== Felis catus PABPC1 (Polyadenylate-binding protein) [A0A337RXS6] ==

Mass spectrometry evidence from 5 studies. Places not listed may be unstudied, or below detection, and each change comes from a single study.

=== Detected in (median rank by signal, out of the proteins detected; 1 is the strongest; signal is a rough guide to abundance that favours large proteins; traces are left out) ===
- renal medulla — #420 of 2400 (1 study)
- brain — #310 of 1300 (1 study)
- renal cortex — #690 of 2600 (1 study)
- oocytes — #830 of 3200 (1 study)
- blood serum — #640 of 1600 (1 study)
- connective tissue — #1000 of 1800 (1 study)
- skeletal muscle — #1300 of 2100 (1 study)